# Purine metabolites imaged by MALDI mass spectrometry in human glioblastoma resection tissue

Frozen surgical resections of human glioblastoma were cut into thin sections and imaged by MALDI FT-ICR mass spectrometry in negative ion mode, with tumours chosen for either high or low CD73 protein staining and pooled here. The ectoenzyme CD39 breaks down extracellular ATP and ADP to AMP, and CD73 converts AMP to adenosine, a signal that dampens anti-tumour immune responses. In glioblastoma, CD39 comes mainly from microglia and CD73 mainly from tumour cells.

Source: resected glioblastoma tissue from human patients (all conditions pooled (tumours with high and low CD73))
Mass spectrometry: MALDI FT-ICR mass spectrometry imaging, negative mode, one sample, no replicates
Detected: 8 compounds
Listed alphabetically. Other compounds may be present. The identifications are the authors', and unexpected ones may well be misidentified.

Adenosine
ADP
AMP
ATP
Hypoxanthine
Inosine
Uric acid
Xanthine

The detected molecules cover the extracellular purine cascade from ATP, ADP and AMP to adenosine, followed by its breakdown products inosine, hypoxanthine, xanthine and uric acid. Imaging mass spectrometry assigns molecules by accurate mass without chromatographic separation, so isobaric compounds cannot be fully distinguished, and the list is not ordered by amount.